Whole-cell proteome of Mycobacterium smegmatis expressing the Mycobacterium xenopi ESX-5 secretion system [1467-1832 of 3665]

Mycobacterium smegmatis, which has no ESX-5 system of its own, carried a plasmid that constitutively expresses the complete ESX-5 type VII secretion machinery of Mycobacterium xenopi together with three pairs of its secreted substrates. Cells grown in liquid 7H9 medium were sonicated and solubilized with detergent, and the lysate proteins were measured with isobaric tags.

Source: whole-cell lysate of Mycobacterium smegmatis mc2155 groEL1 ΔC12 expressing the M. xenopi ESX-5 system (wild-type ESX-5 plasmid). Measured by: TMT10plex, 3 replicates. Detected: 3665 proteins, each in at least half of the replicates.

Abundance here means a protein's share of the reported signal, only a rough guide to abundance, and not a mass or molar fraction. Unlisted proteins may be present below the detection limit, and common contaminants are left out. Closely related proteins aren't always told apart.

1467. MSMEG_5778, Alcohol dehydrogenase, zinc-binding [A0R4B9]  0.015%
1468. MSMEG_2009, Regulatory protein GntR, HTH:GntR [A0QTY5]  0.015%
1469. MSMEG_0819, N-carbamoyl-L-amino acid amidohydrolase [A0QQN5]  0.015%
1470. MSMEG_5259, Spermatogenesis-associated protein 20-like TRX domain-containing protein [A0R2W7]  0.015%
1471. MSMEG_1540, ATP-dependent RNA helicase [A0QSN4]  0.015%
1472. MSMEG_2975, Metallo-beta-lactamase family protein [A0QWK6]  0.015%
1473. MSMEG_0547, ISMsm5, transposase [A0QPX1]  0.015%
1474. atzF, Allophanate hydrolase [A0QUF4]  0.015%
1475. MSMEG_5237, AI-2E family transporter [A0R2U4]  0.015%
1476. MSMEG_1009, Cytochrome p450 [A0QR72]  0.015%
1477. MSMEG_1280, Hypothetical cytosolic protein [A0QRY2]  0.015%
1478. MSMEG_1428, Glucose-methanol-choline oxidoreductase [A0QSC2]  0.015%
1479. MSMEG_0446, Putrescine importer [A0QPM1]  0.015%
1480. MSMEG_6197, Diaminopimelate decarboxylase [A0R5H9]  0.015%
1481. MSMEG_6234, CBS domain pair protein [A0R5L5]  0.015%
1482. MSMEG_3111, Extracellular solute-binding protein, family protein 1 [A0QWY8]  0.015%
1483. MSMEG_2696, Putative conserved membrane alanine rich protein [A0QVU3]  0.015%
1484. MSMEG_5900, Virulence factor Mce family protein [A0R4N8]  0.015%
1485. MSMEG_5005, LprC protein [A0R269]  0.015%
1486. MSMEG_4826, Putative acyl-CoA dehydrogenase [A0R1P4]  0.015%
1487. MSMEG_4165, [NAD+] benzaldehyde dehydrogenase [A0QZV7]  0.015%
1488. MSMEG_4272, HesB/YadR/YfhF family protein [A0R061]  0.015%
1489. ispH, 4-hydroxy-3-methylbut-2-enyl diphosphate reductase [A0R2T2]  0.015%
1490. infA, Translation initiation factor IF-1 [A0QSL3]  0.015%
1491. ydiU, Protein nucleotidyltransferase YdiU [A0QV47]  0.015%
1492. MSMEG_1902, Transcriptional regulator [A0QTN0]  0.015%
1493. MSMEG_5038, Putative cytochrome P450 123 [A0R2A0]  0.015%
1494. bphI-2, 4-hydroxy-2-oxovalerate aldolase 2 [A0R4S6]  0.015%
1495. MSMEG_6789, Transcriptional regulator, GntR family protein [A0R759]  0.015%
1496. MSMEG_4450, Alpha/beta hydrolase [A0R0N6]  0.015%
1497. ggt, Gamma-glutamyltransferase [A0QWV4]  0.015%
1498. serC, Phosphoserine aminotransferase [A0R429]  0.015%
1499. MSMEG_1873, dTMP kinase [A0QTK1]  0.014%
1500. MSMEG_6726, ABC transporter, permease protein [A0R6Z6]  0.014%
1501. MSMEG_6163, Rv3651-like N-terminal domain-containing protein [A0R5E5]  0.014%
1502. MSMEG_3934, Phosphoenolpyruvate synthase [A0QZ84]  0.014%
1503. MSMEG_5907, Acyl-CoA dehydrogenase [A0R4P5]  0.014%
1504. MSMEG_1261, Uncharacterized protein [A0QRW4]  0.014%
1505. MSMEG_3261, Thioesterase-like superfamily protein [A0QXD4]  0.014%
1506. MSMEG_5568, Clavaldehyde dehydrogenase [A0R3R5]  0.014%
1507. bfrB, Ferritin BfrB [A0R647]  0.014%
1508. MSMEG_1889, Putative ribosome small subunit-dependent GTPase RsgA [A0QTL7]  0.014%
1509. MSMEG_4741, MmpL protein [A0R1G2]  0.014%
1510. MSMEG_6510, Transport permease protein [A0R6D5]  0.014%
1511. MSMEG_6939, Soj family protein [A0R7J4]  0.014%
1512. MSMEG_0070, Uncharacterized protein [A0QNK0]  0.014%
1513. MSMEG_5788, Integral membrane protein [A0R4C8]  0.014%
1514. MSMEG_4771, VirB8 protein [A0R1J0]  0.014%
1515. MSMEG_0775, Metallo-beta-lactamase superfamily protein [A0QQJ3]  0.014%
1516. pstC, Phosphate transport system permease protein [A0R4C2]  0.014%
1517. MSMEG_6173, Morphological differentiation-associated protein [A0R5F5]  0.014%
1518. MSMEG_0663, TetR-family protein transcriptional regulator [A0QQ84]  0.014%
1519. MSMEG_6087, Beta-lactamase [A0R570]  0.014%
1520. MSMEG_1635, Nitroreductase family protein [A0QSX4]  0.014%
1521. MSMEG_0140, Probable conserved mce associated membrane protein [A0QNR8]  0.014%
1522. MSMEG_1702, Peptidase M20 domain-containing protein 2 [A0QT40]  0.014%
1523. MSMEG_4430, Transcriptional regulator [A0R0L7]  0.014%
1524. panE, 2-dehydropantoate 2-reductase [A0QNT1]  0.014%
1525. wag31, Cell wall synthesis protein Wag31 [A0R006]  0.014%
1526. MSMEG_3218, Trp region conserved hypothetical membrane protein [A0QX94]  0.014%
1527. MSMEG_4755, Peptidase M20 [A0R1H5]  0.014%
1528. MSMEG_1352, Hydrolase, alpha/beta fold family protein [A0QS51]  0.014%
1529. MSMEG_0926, DUF2505 domain-containing protein [A0QQZ1]  0.014%
1530. MSMEG_4516, 2,3-dihydroxybenzoate-AMP ligase [A0R0V0]  0.014%
1531. MSMEG_1016, Secreted protein [A0QR79]  0.014%
1532. selB, Selenocysteine-specific translation elongation factor [A0QTH9]  0.014%
1533. MSMEG_1855, Tetratricopeptide repeat protein, putative [A0QTI3]  0.014%
1534. MSMEG_0262, Formyl-CoA transferase [A0QP39]  0.014%
1535. radA, DNA repair protein RadA [A0R563]  0.014%
1536. MSMEG_4538, Cysteine desulfurase [A0R0X2]  0.014%
1537. eutB, Ethanolamine ammonia-lyase, large subunit [A0QSP6]  0.014%
1538. MSMEG_5302, Aerobic C4-dicarboxylate transport protein [A0R310]  0.014%
1539. MSMEG_5325, Uncharacterized protein [A0R334]  0.014%
1540. MSMEG_6687, Aldehyde dehydrogenase, thermostable [A0R6V7]  0.014%
1541. MSMEG_6424, Probable conserved transmembrane protein [A0R649]  0.014%
1542. MSMEG_5693, Transporter, major facilitator family protein [A0R438]  0.014%
1543. MSMEG_5156, Base excision DNA repair protein, HhH-GPD family protein [A0R2L4]  0.014%
1544. MSMEG_2279, 3-hydroxyacyl-CoA dehydrogenase type-2 [A0QUP3]  0.014%
1545. pheS, Phenylalanine--tRNA ligase alpha subunit [A0QYT4]  0.014%
1546. MSMEG_1379, FAD dependent oxidoreductase domain-containing protein [A0QS77]  0.014%
1547. MSMEG_2035, Amine oxidase [flavin-containing] B [A0QU10]  0.014%
1548. MSMEG_3384, Isoflavone reductase [A0QXQ2]  0.014%
1549. MSMEG_1138, Alcohol dehydrogenase 1 [A0QRJ4]  0.014%
1550. MSMEG_6303, Carboxylic ester hydrolase [A0R5T4]  0.014%
1551. MSMEG_4599, Uncharacterized protein [A0R130]  0.014%
1552. MSMEG_5090, Uncharacterized protein [A0R2F2]  0.014%
1553. azoR, FMN-dependent NADH-azoreductase [A0QXP9]  0.014%
1554. MSMEG_4334, Flavoprotein [A0R0C1]  0.014%
1555. MSMEG_2597, Aldehyde dehydrogenase [A0QVJ6]  0.014%
1556. MSMEG_2774, Diguanylate cyclase (Ggdef) domain protein [A0QW17]  0.014%
1557. MSMEG_1477, Major facilitator superfamily protein [A0QSH1]  0.014%
1558. MSMEG_0947, Acyltransferase [A0QR12]  0.014%
1559. MSMEG_6748, ATPase component of ABC transporters with duplicated ATPase domains [A0R718]  0.014%
1560. MSMEG_3057, ABC-type metal ion transport system, permease component [A0QWT5]  0.014%
1561. MSMEG_0032, Cell cycle protein, FtsW/RodA/SpoVE family protein [A0QNG4]  0.014%
1562. MSMEG_0579, Helix-turn-helix, Fis-type [A0QQ03]  0.014%
1563. MSMEG_5018, Adenylate and Guanylate cyclase catalytic domain protein [A0R281]  0.014%
1564. MSMEG_5545, Formamidopyrimidine-DNA glycosylase [A0R3P4]  0.014%
1565. MSMEG_4303, Methyltransferase [A0R092]  0.014%
1566. dinB, DNA polymerase IV [A0QR77]  0.014%
1567. MSMEG_6138, Metallopeptidase [A0R5C1]  0.014%
1568. MSMEG_3975, Regulatory protein, putative [A0QZC5]  0.014%
1569. MSMEG_5902, ABC transporter permease [A0R4P0]  0.014%
1570. MSMEG_6154, Adenylate cyclase, family protein 3 [A0R5D6]  0.014%
1571. MSMEG_1342, UPF0336 protein MSMEG_1342 [A0QS42]  0.014%
1572. MSMEG_2531, GntR family protein transcriptional regulator [A0QVD0]  0.014%
1573. MSMEG_3677, Serine/threonine protein kinase [A0QYJ2]  0.014%
1574. MSMEG_3933, diacylglycerol O-acyltransferase [A0QZ85]  0.014%
1575. MSMEG_4492, Amidase [A0R0S6]  0.014%
1576. MSMEG_3198, Hydrolase, NUDIX family protein [A0QX74]  0.014%
1577. rimI, Ribosomal-protein-alanine acetyltransferase [A0QSS0]  0.013%
1578. murB, UDP-N-acetylenolpyruvoylglucosamine reductase [A0QQZ3]  0.013%
1579. MSMEG_0224, O-methyltransferase MdmC [A0QP01]  0.013%
1580. MSMEG_0132, ABC transporter permease [A0QNR0]  0.013%
1581. MSMEG_2434, SnoaL-like domain-containing protein [A0QV36]  0.013%
1582. MSMEG_6003, Coenzyme A transferase, subunit B [A0R4Z1]  0.013%
1583. MSMEG_4347, SAM dependent carboxyl methyltransferase [A0R0D4]  0.013%
1584. mntH, Divalent metal cation transporter MntH [A0R3T6]  0.013%
1585. MSMEG_3872, Precorrin-8X methylmutase [A0QZ25]  0.013%
1586. MSMEG_4656, Sugar ABC transporter ATP-binding protein [A0R181]  0.013%
1587. MSMEG_0959, Putative conserved transmembrane protein [A0QR24]  0.013%
1588. MSMEG_4252, Polyketide cyclase / dehydrase and lipid transport [A0R041]  0.013%
1589. MSMEG_0192, Transcriptional regulator, RpiR family protein [A0QNX0]  0.013%
1590. MSMEG_1149, Mce protein [A0QRK5]  0.013%
1591. MSMEG_5062, General stress protein 17M-like domain-containing protein [A0R2C4]  0.013%
1592. MSMEG_2248, Two-component system sensor kinase [A0QUL3]  0.013%
1593. argD, Acetylornithine aminotransferase [A0QYS9]  0.013%
1594. MSMEG_2762, Inositol-1-monophosphatase [A0QW04]  0.013%
1595. MSMEG_2133, DUF190 domain-containing protein [A0QUA3]  0.013%
1596. MSMEG_3687, Medium chain acyl-CoA synthetase [A0QYK2]  0.013%
1597. trpA, Tryptophan synthase alpha chain [A0QX97]  0.013%
1598. MSMEG_6791, 3-hydroxybutyryl-CoA dehydrogenase [A0R761]  0.013%
1599. MSMEG_5895, Virulence factor mce family protein [A0R4N3]  0.013%
1600. iolG, Inositol 2-dehydrogenase [A0R191]  0.013%
1601. ligD, Multifunctional non-homologous end joining protein LigD [A0R3R7]  0.013%
1602. MSMEG_5164, Zinc-type alcohol dehydrogenase-like protein [A0R2M2]  0.013%
1603. deoC, Deoxyribose-phosphate aldolase [A0QQY7]  0.013%
1604. sir2, NAD-dependent protein deacylase Sir2 [A0R2N3]  0.013%
1605. trmB, tRNA (guanine-N(7)-)-methyltransferase [A0QP29]  0.013%
1606. derK, D-erythrulose kinase [A0QXE4]  0.013%
1607. MSMEG_1542, Transcriptional regulator [A0QSN6]  0.013%
1608. MSMEG_4264, Transmembrane protein [A0R053]  0.013%
1609. cspA, Probable cold shock protein A [A0R5E1]  0.013%
1610. MSMEG_4354, Dipeptide-binding protein of ABC transport system [A0R0E1]  0.013%
1611. MSMEG_1982, Acyl-CoA synthase [A0QTV8]  0.013%
1612. MSMEG_5008, ABC transporter, ATP-binding protein [A0R271] from Mycobacterium smegmatis  0.013%
1613. MSMEG_1883, Glycine betaine transporter OpuD [A0QTL1]  0.013%
1614. MSMEG_4664, IolD protein [A0R189]  0.013%
1615. MSMEG_4702, ABC-type transporter, permease components [A0R1C5]  0.013%
1616. nhaA, Na(+)/H(+) antiporter NhaA [A0QW18]  0.013%
1617. recD, RecBCD enzyme subunit RecD [A0QS28]  0.013%
1618. MSMEG_1543, Eptc-inducible aldehyde dehydrogenase [A0QSN7]  0.013%
1619. MSMEG_6241, ATPase associated with various cellular activities, AAA-5 [A0R5M2]  0.013%
1620. MSMEG_6369, O-antigen export system, permease protein [A0R5Z3]  0.013%
1621. MSMEG_3988, Transcriptional regulator, AsnC family protein [A0QZD6]  0.013%
1622. MSMEG_5013, DUF2510 domain-containing protein [A0R276]  0.013%
1623. MSMEG_3551, Linalool 8-monooxygenase [A0QY66]  0.013%
1624. MSMEG_3426, Short chain dehydrogenase [A0QXU2]  0.013%
1625. ligC, DNA ligase C1 [A0R5T2]  0.013%
1626. MSMEG_0592, Putative rhamnose catabolism operon transcriptional regulator [A0QQ15]  0.013%
1627. MSMEG_3418, Polyketide cyclase / dehydrase and lipid transport [A0QXT4]  0.013%
1628. MSMEG_4990, DNA-binding response regulator [A0R253]  0.013%
1629. MSMEG_1499, Oxygenase [A0QSJ3]  0.013%
1630. MSMEG_3471, GTP cyclohydrolase [A0QXY7]  0.013%
1631. MSMEG_0760, Thioesterase family protein [A0QQH8]  0.013%
1632. MSMEG_1927, Cobyrinic Acid a,c-diamide synthase [A0QTQ5]  0.013%
1633. MSMEG_6198, DNA-binding protein, putative [A0R5I0]  0.013%
1634. MSMEG_3319, Repressor protein [A0QXJ0]  0.013%
1635. MSMEG_5920, FMN-dependent monooxygenase [A0R4Q8]  0.013%
1636. MSMEG_0938, DUF3109 family protein [A0QR03]  0.013%
1637. MSMEG_4919, DUF3817 domain-containing protein [A0R1Y6]  0.013%
1638. MSMEG_6208, Palmitoyl-CoA hydrolase [A0R5I9]  0.013%
1639. MSMEG_2598, Short chain dehydrogenase [A0QVJ7]  0.013%
1640. MSMEG_3958, Glyoxalase/bleomycin resistance protein/dioxygenase [A0QZA9]  0.013%
1641. MSMEG_0609, Helix-turn-helix domain protein [A0QQ32]  0.013%
1642. MSMEG_1012, Alkaline phosphatase [A0QR75]  0.013%
1643. MSMEG_2471, Pyruvate dehydrogenase E1 component [A0QV73]  0.013%
1644. hutH, Histidine ammonia-lyase [A0QRN7]  0.013%
1645. saeC, Putative ESX-1 scaffolding and assembly protein SaeC [A0QNH6]  0.013%
1646. MSMEG_1663, Transcriptional regulator, AsnC family protein [A0QT02]  0.013%
1647. MSMEG_2472, AsnC-family protein transcriptional regulator [A0QV74]  0.013%
1648. MSMEG_0394, Uncharacterized protein [A0QPG9]  0.013%
1649. MSMEG_3644, Transcriptional regulator, MerR family protein [A0QYF9]  0.013%
1650. MSMEG_5255, Transmembrane protein [A0R2W3]  0.013%
1651. MSMEG_6207, Polyketide cyclase / dehydrase and lipid transport [A0R5I8]  0.013%
1652. MSMEG_0553, Probable sugar ABC transporter, substrate-binding protein, putative [A0QPX6]  0.012%
1653. MSMEG_3107, O-ureido-D-serine cyclo-ligase [A0QWY4]  0.012%
1654. MSMEG_2919, 2-dehydropantoate 2-reductase [A0QWF0]  0.012%
1655. MSMEG_6264, Putative oxidoreductase [A0R5P5]  0.012%
1656. MSMEG_2087, Transporter, small conductance mechanosensitive ion channel (MscS) family protein [A0QU59]  0.012%
1657. MSMEG_3459, Transmembrane protein [A0QXX5]  0.012%
1658. corA, Magnesium transport protein CorA [A0R2B8]  0.012%
1659. MSMEG_6605, Transcriptional regulatory protein [A0R6M7]  0.012%
1660. MSMEG_3802, Tetratricopeptide repeat family protein [A0QYV7]  0.012%
1661. MSMEG_2072, 3-hydroxy-3-methylglutaryl-CoA lyase [A0QU45]  0.012%
1662. MSMEG_3026, Putative pre-16S rRNA nuclease [A0QWQ5]  0.012%
1663. MSMEG_6793, Uncharacterized protein [A0R763]  0.012%
1664. MSMEG_1196, SNF2 domain protein [A0QRQ0]  0.012%
1665. mftF, Pre-mycofactocin glycosyltransferase [A0QSC1]  0.012%
1666. MSMEG_6731, Transcriptional regulatory protein [A0R701]  0.012%
1667. MSMEG_6730, Putative oxidoreductase YdbC [A0R6Z9]  0.012%
1668. mtnN, 5'-methylthioadenosine/S-adenosylhomocysteine nucleosidase [A0QT87]  0.012%
1669. MSMEG_6519, Pyridoxamine 5'-phosphate oxidase family protein [A0R6E4]  0.012%
1670. MSMEG_4469, Cobalt transport protein [A0R0Q4]  0.012%
1671. tatA, Sec-independent protein translocase protein TatA [A0QZ40]  0.012%
1672. MSMEG_0141, Probable conserved mce associated transmembrane protein [A0QNR9]  0.012%
1673. MSMEG_2668, Transmembrane protein [A0QVR6]  0.012%
1674. MSMEG_4696, Alpha-amylase family protein [A0R1B9]  0.012%
1675. MSMEG_3376, Beta-lactamase [A0QXP4]  0.012%
1676. MSMEG_3262, L-xylulose reductase [A0QXD6]  0.012%
1677. MSMEG_3018, Transglutaminase domain protein [A0QWP8]  0.012%
1678. rsfS, Ribosomal silencing factor RsfS [A0R111]  0.012%
1679. MSMEG_1944, Membrane protein [A0QTS2]  0.012%
1680. MSMEG_1334, Metallo-beta-lactamase family protein [A0QS36]  0.012%
1681. MSMEG_4595, Probable serine/threonine-protein kinase PknH, putative [A0R125]  0.012%
1682. hemE, Uroporphyrinogen decarboxylase [A0QW23]  0.012%
1683. MSMEG_2426, Nitrogen regulatory protein P-II [A0QV28]  0.012%
1684. MSMEG_0551, ABC nitrate/sulfonate/bicarbonate transporter, ATPase subunit [A0QPX4]  0.012%
1685. MSMEG_6218, Secreted protein [A0R5J9]  0.012%
1686. MSMEG_6402, Decaprenylphosphoryl-5-phosphoribose phosphatase [A0R627]  0.012%
1687. MSMEG_6037, 2-hydroxy-6-ketonona-2,4-dienedioic acid hydrolase [A0R523]  0.012%
1688. MSMEG_1061, Phosphohydrolase [A0QRB9]  0.012%
1689. MSMEG_0895, Bacterial regulatory protein, GntR family protein [A0QQW0]  0.012%
1690. MSMEG_6479, Putative transcriptional regulator [A0R6A5]  0.012%
1691. MSMEG_6822, Beta-lactamase [A0R788]  0.012%
1692. MSMEG_1051, Immunogenic protein MPB64/MPT64 [A0QRB0]  0.012%
1693. MSMEG_1904, Acyl-CoA dehydrogenase [A0QTN2]  0.012%
1694. MSMEG_0641, Binding-protein-dependent transport systems inner membrane component [A0QQ63]  0.012%
1695. sigH, ECF RNA polymerase sigma factor SigH [A0QTP2]  0.012%
1696. MSMEG_2546, Transcriptional Regulator, GntR family protein [A0QVE5]  0.012%
1697. MSMEG_0614, Putative S-adenosyl-L-methionine-dependent methyltransferase MSMEG_0614/MSMEI_0598 [A0QQ37]  0.012%
1698. sdhC, Succinate dehydrogenase, cytochrome b556 subunit [A0QT10]  0.012%
1699. MSMEG_3619, Short chain dehydrogenase [A0QYD4]  0.012%
1700. MSMEG_4391, Acyl-CoA dehydrogenase-family protein [A0R0H7]  0.012%
1701. MSMEG_6644, Malyl-CoA lyase [A0R6R4]  0.012%
1702. MSMEG_5340, TetR-family protein transcriptional regulator [A0R346]  0.012%
1703. coaD, Phosphopantetheine adenylyltransferase [A0QV16]  0.012%
1704. rpmD, Large ribosomal subunit protein uL30 [A0QSG7]  0.012%
1705. MSMEG_6278, Metallo-beta-lactamase superfamily protein, putative [A0R5Q9]  0.012%
1706. glgM, Alpha-maltose-1-phosphate synthase [A0R2E2]  0.012%
1707. MSMEG_0767, Lumazine-binding protein [A0QQI5]  0.012%
1708. MSMEG_1492, Transcriptional regulator, MarR family protein [A0QSI6]  0.012%
1709. MSMEG_4029, Zinc finger CGNR domain-containing protein [A0QZH7]  0.012%
1710. MSMEG_4779, Probable regulatory protein [A0R1J8]  0.012%
1711. MSMEG_4479, Uncharacterized protein [A0R0R3]  0.012%
1712. MSMEG_5429, LpqT protein [A0R3D0]  0.012%
1713. MSMEG_4569, DUF403 domain-containing protein [A0R100]  0.012%
1714. MSMEG_4633, Peptidase S9, prolyl oligopeptidase [A0R158]  0.012%
1715. MSMEG_2910, Transcriptional regulator, GntR family protein [A0QWE1]  0.012%
1716. MSMEG_5169, DUF5302 domain-containing protein [A0R2M7]  0.012%
1717. MSMEG_6224, Dioxygenase [A0R5K6]  0.012%
1718. MSMEG_3948, Diacylglycerol O-acyltransferase [A0QZ98]  0.012%
1719. MSMEG_4667, Transcriptional regulator, LysR family protein [A0R192]  0.012%
1720. MSMEG_2444, Dienelactone hydrolase family protein [A0QV46]  0.012%
1721. MSMEG_6526, Pyridoxamine 5'-phosphate oxidase family protein [A0R6F1]  0.012%
1722. MSMEG_4083, Putative monooxygenase [A0QZM7]  0.012%
1723. coaX, Type III pantothenate kinase [A0R579]  0.012%
1724. cobF, Precorrin-6A synthase (Deacetylating) [A0R3P7]  0.011%
1725. MSMEG_3656, ABC transporter, permease/ATP-binding protein [A0QYH1]  0.011%
1726. MSMEG_0219, RNA polymerase sigma factor [A0QNZ6]  0.011%
1727. MSMEG_6399, Antigen 85-C [A0R624]  0.011%
1728. MSMEG_4898, Lipoprotein LprD [A0R1W5]  0.011%
1729. purE, N5-carboxyaminoimidazole ribonucleotide mutase [A0QTF3]  0.011%
1730. MSMEG_0708, Transcriptional regulator, LysR family protein [A0QQC7]  0.011%
1731. MSMEG_1205, Cyclopropane-fatty-acyl-phospholipid synthase 1 [A0QRQ9]  0.011%
1732. MSMEG_2421, OsmC-like protein [A0QV23]  0.011%
1733. regX3, Sensory transduction protein RegX3 [Q9F868]  0.011%
1734. MSMEG_0137, Virulence factor mce family protein [A0QNR5]  0.011%
1735. MSMEG_0148, Transcriptional regulator, TetR family protein [A0QNS6]  0.011%
1736. MSMEG_3790, RNA methyltransferase, TrmH family protein [A0QYU5]  0.011%
1737. MSMEG_3344, Uncharacterized protein [A0QXL3]  0.011%
1738. MSMEG_3112, Estradiol 17-beta-dehydrogenase 8 [A0QWY9]  0.011%
1739. MSMEG_0576, MmpL4 protein [A0QPZ9]  0.011%
1740. MSMEG_6312, Cytochrome P450 107B1 [A0R5U2]  0.011%
1741. MSMEG_5220, Esterase/lipase/thioesterase [A0R2S8]  0.011%
1742. MSMEG_3108, ABC transporter, ATPase subunit [A0QWY5]  0.011%
1743. MSMEG_3358, YaeQ protein [A0QXM7]  0.011%
1744. MSMEG_5734, Alpha-methylacyl-CoA racemase [A0R479]  0.011%
1745. MSMEG_0143, Probable conserved mce associated membrane protein [A0QNS1]  0.011%
1746. pstA, Phosphate transport system permease protein PstA [A0R4C1]  0.011%
1747. MSMEG_4943, ATP synthase I [A0R207]  0.011%
1748. MSMEG_0655, Glucose 1-dehydrogenase, putative [A0QQ76]  0.011%
1749. MSMEG_5077, Probable conserved integral membrane protein [A0R2D9]  0.011%
1750. MSMEG_3397, Acetylornithine deacetylase [A0QXR5]  0.011%
1751. MSMEG_0254, Uncharacterized protein [A0QP31]  0.011%
1752. MSMEG_3492, Phosphodiesterase [A0QY08]  0.011%
1753. MSMEG_2112, Secreted protein [A0QU82]  0.011%
1754. MSMEG_4383, MmpL5 protein [A0R0H0]  0.011%
1755. MSMEG_3508, Hydrolase, alpha/beta hydrolase fold family protein [A0QY24]  0.011%
1756. MSMEG_1818, Bacterial membrane flanked domain protein [A0QTF0]  0.011%
1757. MSMEG_6779, Mycothiol-dependent maleylpyruvate isomerase metal-binding domain-containing protein [A0R749]  0.011%
1758. tilS, tRNA(Ile)-lysidine synthase [A0R594]  0.011%
1759. MSMEG_1683, Cytosine/purine/uracil/thiamine/allantoin permease family protein [A0QT21]  0.011%
1760. MSMEG_4044, GAF domain protein [A0QZJ2]  0.011%
1761. MSMEG_4586, ABC nitrate/sulfonate/bicarbonate family protein transporter, periplasmic ligand binding protein [A0R117]  0.011%
1762. xfp, Probable phosphoketolase [A0QYC6]  0.011%
1763. MSMEG_0390, Putative acyltransferase [A0QPG5]  0.011%
1764. MSMEG_5130, Probable monoacyl phosphatidylinositol tetramannoside-binding protein LpqW [A0R2I8]  0.011%
1765. MSMEG_5414, Septum formation initiator subfamily protein, putative [A0R3B7]  0.011%
1766. MSMEG_3039, Monooxygenase [A0QWR7]  0.011%
1767. dthD, D-threitol dehydrogenase [A0QYC2]  0.011%
1768. MSMEG_2164, Transcriptional regulator, putative [A0QUD0]  0.011%
1769. MSMEG_1397, Transcriptional regulator, TetR family protein [A0QS95]  0.011%
1770. MSMEG_2429, Aldo/keto reductase [A0QV31]  0.011%
1771. MSMEG_1824, Transcriptional regulator, LytR family protein [A0QTF7]  0.011%
1772. MSMEG_2820, Uncharacterized protein [A0QW60]  0.011%
1773. MSMEG_0779, Short-chain dehydrogenase/reductase SDR [A0QQJ6]  0.011%
1774. MSMEG_4358, D-beta-hydroxybutyrate dehydrogenase [A0R0E5]  0.011%
1775. MSMEG_2797, LysR-family protein transcriptional regulator [A0QW40]  0.011%
1776. MSMEG_4079, Putative hydrolase [A0QZM4]  0.011%
1777. MSMEG_0068, Probable conserved transmembrane protein [A0QNJ8]  0.011%
1778. mnmA, tRNA-specific 2-thiouridylase MnmA [A0QUW3]  0.011%
1779. aftC, Alpha-(1->3)-arabinofuranosyltransferase [A0QW28]  0.011%
1780. MSMEG_3528, ErfK/YbiS/YcfS/YnhG family protein [A0QY44]  0.011%
1781. MSMEG_0607, S-adenosyl-L-methionine-dependent methyltransferase [A0QQ31]  0.011%
1782. MSMEG_2167, Aminopeptidase, putative [A0QUD3]  0.011%
1783. MSMEG_3363, Regulatory protein, TetR [A0QXN2]  0.011%
1784. trx, Thioredoxin [A0QX15]  0.011%
1785. soxR, Redox-sensitive transcriptional activator SoxR [A0R3F1]  0.011%
1786. apt, Adenine phosphoribosyltransferase [A0QWJ5]  0.011%
1787. MSMEG_2359, Methionine synthase, vitamin-B12 independent [A0QUW4]  0.011%
1788. MSMEG_6221, Integral membrane protein [A0R5K2]  0.011%
1789. asd, Aspartate-semialdehyde dehydrogenase [A0R5N7]  0.011%
1790. MSMEG_6131, Magnesium or manganese-dependent protein phosphatase [A0R5B4]  0.011%
1791. MSMEG_6509, ABC-type drug export system, ATP-binding protein [A0R6D4]  0.011%
1792. MSMEG_3154, Membrane protein implicated in regulation of membrane protease activity [A0QX31]  0.011%
1793. MSMEG_5241, GAF family protein [A0R2U9]  0.011%
1794. MSMEG_3263, Xylulose kinase [A0QXD5]  0.011%
1795. MSMEG_1995, Transcriptional regulator MdcY family protein [A0QTX1]  0.011%
1796. MSMEG_6129, Histidine kinase/HSP90-like ATPase domain-containing protein [A0R5B1]  0.011%
1797. MSMEG_4968, Two-component system sensor kinase [A0R231]  0.011%
1798. MSMEG_0645, Putative beta-1,3-glucanase [A0QQ67]  0.011%
1799. MSMEG_4140, GntR-family protein transcriptional regulator [A0QZT2]  0.011%
1800. hisH, Imidazole glycerol phosphate synthase subunit HisH [A0QX84]  0.011%
1801. MSMEG_6632, Beta subunit of malonate decarboxylase [A0R6Q3]  0.011%, detected in 2 of 3
1802. MSMEG_4489, Uncharacterized protein [A0R0S3]  0.011%
1803. MSMEG_0625, AB hydrolase-1 domain-containing protein [A0QQ49]  0.011%
1804. MSMEG_1215, Serine/threonine-protein kinase PknE, putative [A0QRR9]  0.011%
1805. MSMEG_1941, Helicase, UvrD/Rep family protein [A0QTR9]  0.011%
1806. MSMEG_0758, Peptidase M50 [A0QQH6]  0.011%
1807. MSMEG_6863, Class II aldolase/adducin domain protein [A0R7C9]  0.011%
1808. MSMEG_6109, LpqG protein [A0R592]  0.011%
1809. MSMEG_5590, Putative glutamate--cysteine ligase 2-3 [A0R3T8]  0.011%
1810. MSMEG_2162, MmcJ protein [A0QUC8]  0.011%
1811. ccsB, Cytochrome c-type biogenesis protein CcsB [A0QR38]  0.011%
1812. ligB, DNA ligase B [A0QUP1]  0.011%
1813. MSMEG_1288, DNA helicase [A0QRZ0]  0.011%
1814. MSMEG_3132, DNA-binding protein [A0QX09]  0.011%
1815. MSMEG_0815, Transcriptional regulator, TetR family protein [A0QQN0]  0.011%
1816. MSMEG_0142, Mammalian cell entry protein [A0QNS0]  0.011%
1817. MSMEG_1632, Uncharacterized protein [A0QSX2]  0.011%
1818. MSMEG_6032, Transcriptional regulator, TetR family protein [A0R517]  0.011%
1819. MSMEG_0934, Histidine kinase [A0QQZ9]  0.011%
1820. MSMEG_2036, Hydrolase, alpha/beta fold family protein [A0QU09]  0.01%
1821. pyrF, Orotidine 5'-phosphate decarboxylase [O08323]  0.01%
1822. MSMEG_1153, FAD dependent oxidoreductase [A0QRK9]  0.01%, detected in 2 of 3
1823. MSMEG_1934, ATP-binding protein [A0QTR2]  0.01%
1824. MSMEG_2725, Glutamate transporter permease protein GluD [A0QVX1]  0.01%
1825. MSMEG_2941, NAD dependent epimerase/dehydratase family protein [A0QWH2]  0.01%
1826. panB, 3-methyl-2-oxobutanoate hydroxymethyltransferase [A0R087]  0.01%
1827. MSMEG_3213, Uncharacterized protein [A0QX89]  0.01%
1828. MSMEG_6690, Glutamine amidotransferase class-I [A0R6W0]  0.01%
1829. MSMEG_5060, ABC transporter, permease protein SugA [A0R2C2]  0.01%
1830. MSMEG_5242, Diacylglycerol O-acyltransferase [A0R2V0]  0.01%
1831. trmD, tRNA (guanine-N(1)-)-methyltransferase [A0QV40]  0.01%
1832. MSMEG_0932, ROK family protein [A0QQZ7]  0.01%